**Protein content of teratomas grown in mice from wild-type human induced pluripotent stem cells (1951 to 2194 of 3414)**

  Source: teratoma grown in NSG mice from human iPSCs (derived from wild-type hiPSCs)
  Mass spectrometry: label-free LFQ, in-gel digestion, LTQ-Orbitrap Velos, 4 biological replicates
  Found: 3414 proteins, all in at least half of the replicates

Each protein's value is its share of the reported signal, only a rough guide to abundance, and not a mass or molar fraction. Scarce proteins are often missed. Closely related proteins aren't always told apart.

gene,name,share (ppm)
ANXA8,Annexin A8,48
LIG3,DNA ligase 3,48
TENM3,Teneurin-3,48
PSAP,Prosaposin,48
MCU,"Calcium uniporter protein, mitochondrial",48
AGR2,Anterior gradient protein 2 homolog,48
SPTBN2,"Spectrin beta chain, non-erythrocytic 2",48
RRM2,Ribonucleoside-diphosphate reductase subunit M2,48
EIF2S1,Eukaryotic translation initiation factor 2 subunit 1,48
EMD,Emerin,48
CMBL,Carboxymethylenebutenolidase homolog,48
WBP11,WW domain-binding protein 11,48
TIPRL,TIP41-like protein,48
PIGS,GPI-anchor transamidase component PIGS,48
GAMT,Guanidinoacetate N-methyltransferase,48
GLMN,Glomulin,48
RAD21,Double-strand-break repair protein rad21 homolog,48
DHX36,ATP-dependent DNA/RNA helicase DHX36,48
NUP62,Nuclear pore glycoprotein p62,48
ZPR1,Zinc finger protein ZPR1,48
IARS2,"Isoleucine--tRNA ligase, mitochondrial",48
NUP54,Nucleoporin p54,48
DNAJC7,DnaJ homolog subfamily C member 7,47
POLR1C,DNA-directed RNA polymerases I and III subunit RPAC1,47
SNF8,Vacuolar-sorting protein SNF8,47
LLGL1,Lethal(2) giant larvae protein homolog 1,47
HLA-A,"HLA class I histocompatibility antigen, A alpha chain",47
SLC25A22,Mitochondrial glutamate carrier 1,47
LAMA5,Laminin subunit alpha-5,47
RALGAPB,Ral GTPase-activating protein subunit beta,47
POLR2A,DNA-directed RNA polymerase II subunit RPB1,47
DCTN4,Dynactin subunit 4,47
CELF2,CUGBP Elav-like family member 2,47
SH3GL1,Endophilin-A2,47
MAB21L2,Protein mab-21-like 2,47
WDR77,Methylosome protein WDR77,47
STAT3,Signal transducer and activator of transcription 3,47
FNTB,Protein farnesyltransferase subunit beta,47
CNPY4,Protein canopy homolog 4,47
SULT1E1,Sulfotransferase 1E1,47
ERCC4,DNA repair endonuclease XPF,47
CALB2,Calretinin,47
ACACA,Acetyl-CoA carboxylase 1,47
BAG6,Large proline-rich protein BAG6,47
NDUFB1,NADH dehydrogenase [ubiquinone] 1 beta subcomplex subunit 1,47
HSPA14,Heat shock 70 kDa protein 14,47
AGO2,Protein argonaute-2,47
DDX18,ATP-dependent RNA helicase DDX18,47
NT5C,"5'(3')-deoxyribonucleotidase, cytosolic type",46
SEPTIN10,Septin-10,46
CPSF1,Cleavage and polyadenylation specificity factor subunit 1,46
STX8,Syntaxin-8,46
CASK,Peripheral plasma membrane protein CASK,46
ELP1,Elongator complex protein 1,46
ZNF326,DBIRD complex subunit ZNF326,46
RAD23A,UV excision repair protein RAD23 homolog A,46
NIBAN2,Protein Niban 2,46
TBCD,Tubulin-specific chaperone D,46
SRRM2,Serine/arginine repetitive matrix protein 2,46
DCAKD,Dephospho-CoA kinase domain-containing protein,46
RPE/RPEL1,Ribulose-phosphate 3-epimerase,46
TYMS,Thymidylate synthase,46
HMG20A,High mobility group protein 20A,46
MOB4,MOB-like protein phocein,46
EXOSC1,Exosome complex component CSL4,45
FARP1,"FERM, ARHGEF and pleckstrin domain-containing protein 1",45
ROCK2,Rho-associated protein kinase 2,45
MOCS3,Adenylyltransferase and sulfurtransferase MOCS3,45
COLEC12,Collectin-12,45
RNF20,E3 ubiquitin-protein ligase BRE1A,45
TM9SF2,Transmembrane 9 superfamily member 2,45
MTR,Methionine synthase,45
HMGCL,"Hydroxymethylglutaryl-CoA lyase, mitochondrial",45
KIF5C,Kinesin heavy chain isoform 5C,45
PRPS2,Ribose-phosphate pyrophosphokinase 2,45
DCT,L-dopachrome tautomerase,45
PLIN1,Perilipin-1,45
TSNAX,Translin-associated protein X,45
DPY30,Protein dpy-30 homolog,45
NOMO2/NOMO3/NOMO1,BOS complex subunit NOMO2,45
RANGAP1,Ran GTPase-activating protein 1,45
PPM1F,Protein phosphatase 1F,45
UBAP2L,Ubiquitin-associated protein 2-like,45
VKORC1,Vitamin K epoxide reductase complex subunit 1,45
XDH,Xanthine dehydrogenase/oxidase,45
MRPS23,Small ribosomal subunit protein mS23,45
SUMO1,Small ubiquitin-related modifier 1,44
TFCP2,Alpha-globin transcription factor CP2,44
UBXN7,UBX domain-containing protein 7,44
ETHE1,"Persulfide dioxygenase ETHE1, mitochondrial",44
VPS25,Vacuolar protein-sorting-associated protein 25,44
P4HA2,Prolyl 4-hydroxylase subunit alpha-2,44
MTREX,Exosome RNA helicase MTR4,44
TM9SF4,Transmembrane 9 superfamily member 4,44
FECH,"Ferrochelatase, mitochondrial",44
HIP1,Huntingtin-interacting protein 1,44
MME,Neprilysin,44
ITGA5,Integrin alpha-5,44
METAP1,Methionine aminopeptidase 1,44
SNX5,Sorting nexin-5,44
MACF1,"Microtubule-actin cross-linking factor 1, isoforms 1/2/3/4/5",44
RAB4A,Ras-related protein Rab-4A,44
NAE1,NEDD8-activating enzyme E1 regulatory subunit,44
HMOX2,Heme oxygenase 2,44
OSGEP,tRNA N6-adenosine threonylcarbamoyltransferase,44
C8orf82,UPF0598 protein C8orf82,44
COMMD3,COMM domain-containing protein 3,43
PPP4R2,Serine/threonine-protein phosphatase 4 regulatory subunit 2,43
RPRD1A,Regulation of nuclear pre-mRNA domain-containing protein 1A,43
RAP1GDS1,Rap1 GTPase-GDP dissociation stimulator 1,43
SERPING1,Plasma protease C1 inhibitor,43
LNPEP,Leucyl-cystinyl aminopeptidase,43
STT3B,Dolichyl-diphosphooligosaccharide--protein glycosyltransferase subunit STT3B,43
POR,NADPH--cytochrome P450 reductase,43
UBA6,Ubiquitin-like modifier-activating enzyme 6,43
GTF3C3,General transcription factor 3C polypeptide 3,43
NSUN2,RNA cytosine C(5)-methyltransferase NSUN2,43
COX7A2,"Cytochrome c oxidase subunit 7A2, mitochondrial",43
ABRAXAS2,BRISC complex subunit Abraxas 2,43
IKBIP,Inhibitor of nuclear factor kappa-B kinase-interacting protein,43
UBR4,E3 ubiquitin-protein ligase UBR4,43
ADK,Adenosine kinase,43
RNMT,mRNA cap guanine-N(7) methyltransferase,43
ZYX,Zyxin,43
SULT1A1/SULT1A2,Sulfotransferase 1A1,43
MGST3,"Glutathione S-transferase 3, mitochondrial",43
NELFCD,Negative elongation factor C/D,43
DCTN5,Dynactin subunit 5,43
GLYR1,Cytokine-like nuclear factor N-PAC,43
ZCCHC3,Zinc finger CCHC domain-containing protein 3,43
LAS1L,Ribosomal biogenesis protein LAS1L,43
MRPS17,Small ribosomal subunit protein uS17m,42
SBDS,Ribosome maturation protein SBDS,42
ARMCX3,Armadillo repeat-containing X-linked protein 3,42
PPOX,Protoporphyrinogen oxidase,42
SFXN3,Sideroflexin-3,42
TRAPPC1,Trafficking protein particle complex subunit 1,42
SORBS3,Vinexin,42
MXRA5,Matrix-remodeling-associated protein 5,42
YTHDF3,YTH domain-containing family protein 3,42
IRF2BPL,Probable E3 ubiquitin-protein ligase IRF2BPL,42
CEP170,Centrosomal protein of 170 kDa,42
GBP1,Guanylate-binding protein 1,42
FADD,FAS-associated death domain protein,42
HSDL1,Inactive hydroxysteroid dehydrogenase-like protein 1,42
TRNT1,"CCA tRNA nucleotidyltransferase 1, mitochondrial",42
CPQ,Carboxypeptidase Q,42
UBFD1,Ubiquitin domain-containing protein UBFD1,42
IDE,Insulin-degrading enzyme,42
COPG2,Coatomer subunit gamma-2,42
RAB9A,Ras-related protein Rab-9A,42
CES1,Liver carboxylesterase 1,42
RANBP3,Ran-binding protein 3,42
CSTF3,Cleavage stimulation factor subunit 3,41
SLC2A3/SLC2A14,"Solute carrier family 2, facilitated glucose transporter member 3",41
ATAD1,Outer mitochondrial transmembrane helix translocase,41
SMCHD1,Structural maintenance of chromosomes flexible hinge domain-containing protein 1,41
GID8,Glucose-induced degradation protein 8 homolog,41
PLXNB2,Plexin-B2,41
EXOSC10,Exosome complex component 10,41
OSTF1,Osteoclast-stimulating factor 1,41
GUK1,Guanylate kinase,41
SNTB2,Beta-2-syntrophin,41
SMAD2,Mothers against decapentaplegic homolog 2,41
PC,"Pyruvate carboxylase, mitochondrial",41
CPSF7,Cleavage and polyadenylation specificity factor subunit 7,41
IGF2R,Cation-independent mannose-6-phosphate receptor,41
AARSD1,Alanyl-tRNA editing protein Aarsd1,41
NDUFAF3,NADH dehydrogenase [ubiquinone] 1 alpha subcomplex assembly factor 3,41
MYH14,Myosin-14,41
QTRT1,Queuine tRNA-ribosyltransferase catalytic subunit 1,41
PAPSS1,Bifunctional 3'-phosphoadenosine 5'-phosphosulfate synthase 1,41
POLR2D,DNA-directed RNA polymerase II subunit RPB4,41
GFPT1,Glutamine--fructose-6-phosphate aminotransferase [isomerizing] 1,40
STOM,Stomatin,40
NTPCR,Cancer-related nucleoside-triphosphatase,40
TRAPPC4,Trafficking protein particle complex subunit 4,40
CLPP,"ATP-dependent Clp protease proteolytic subunit, mitochondrial",40
BCKDHA,"2-oxoisovalerate dehydrogenase subunit alpha, mitochondrial",40
CHERP,Calcium homeostasis endoplasmic reticulum protein,40
CLASP1,CLIP-associating protein 1,40
MDP1,Magnesium-dependent phosphatase 1,40
NRDC,Nardilysin,40
MYOF,Myoferlin,40
EMC1,ER membrane protein complex subunit 1,40
XRCC1,DNA repair protein XRCC1,40
CNOT7,CCR4-NOT transcription complex subunit 7,40
NCAPD2,Condensin complex subunit 1,40
ACSL3,Fatty acid CoA ligase Acsl3,40
SPON1,Spondin-1,40
ACOT9,"Acyl-coenzyme A thioesterase 9, mitochondrial",40
DNMT3A,DNA (cytosine-5)-methyltransferase 3A,40
DNMT1,DNA (cytosine-5)-methyltransferase 1,40
SEC23IP,SEC23-interacting protein,40
AGPS,"Alkyldihydroxyacetonephosphate synthase, peroxisomal",40
UFL1,E3 UFM1-protein ligase 1,40
MICOS13,MICOS complex subunit MIC13,40
MMP2,72 kDa type IV collagenase,40
DNPH1,5-hydroxymethyl-dUMP N-hydrolase,40
PTK2,Focal adhesion kinase 1,40
ATG3,Ubiquitin-like-conjugating enzyme ATG3,40
BPHL,Serine hydrolase BPHL,40
EXOC4,Exocyst complex component 4,40
SKIC3,Superkiller complex protein 3,40
PEX19,Peroxisomal biogenesis factor 19,40
MRPL27,Large ribosomal subunit protein bL27m,40
FAH,Fumarylacetoacetase,40
EIF2A,Eukaryotic translation initiation factor 2A,40
TTC38,Tetratricopeptide repeat protein 38,40
RSF1,Remodeling and spacing factor 1,40
TMED1,Transmembrane emp24 domain-containing protein 1,40
GRIPAP1,GRIP1-associated protein 1,40
MRPS7,Small ribosomal subunit protein uS7m,40
ILKAP,Integrin-linked kinase-associated serine/threonine phosphatase 2C,39
MRE11,Double-strand break repair protein MRE11,39
POLB,DNA polymerase beta,39
EXOSC6,Exosome complex component MTR3,39
TNPO2,Transportin-2,39
RHOT2,Mitochondrial Rho GTPase 2,39
DLG1,Disks large homolog 1,39
BCAT2,"Branched-chain-amino-acid aminotransferase, mitochondrial",39
CCDC6,Coiled-coil domain-containing protein 6,39
SSU72,RNA polymerase II subunit A C-terminal domain phosphatase SSU72,39
TP53RK,EKC/KEOPS complex subunit TP53RK,39
MVP,Major vault protein,39
SYMPK,Symplekin,39
YLPM1,YLP motif-containing protein 1,39
MBOAT7,Membrane-bound acylglycerophosphatidylinositol O-acyltransferase MBOAT7,39
ELAVL4,ELAV-like protein 4,39
TES,Testin,39
DSG2,Desmoglein-2,39
TOMM70,Mitochondrial import receptor subunit TOM70,39
ADNP,Activity-dependent neuroprotector homeobox protein,39
KDM3B,Lysine-specific demethylase 3B,39
YARS2,"Tyrosine--tRNA ligase, mitochondrial",39
PRKACB,cAMP-dependent protein kinase catalytic subunit beta,39
COMMD6,COMM domain-containing protein 6,39
EIF2AK2,"Interferon-induced, double-stranded RNA-activated protein kinase",39
GJA1,Gap junction alpha-1 protein,39
MAPK3,Mitogen-activated protein kinase 3,39
AP3D1,AP-3 complex subunit delta-1,39
MTA1,Metastasis-associated protein MTA1,39
ALDH6A1,"Methylmalonate-semialdehyde/malonate-semialdehyde dehydrogenase [acylating], mitochondrial",38
PTPN23,Tyrosine-protein phosphatase non-receptor type 23,38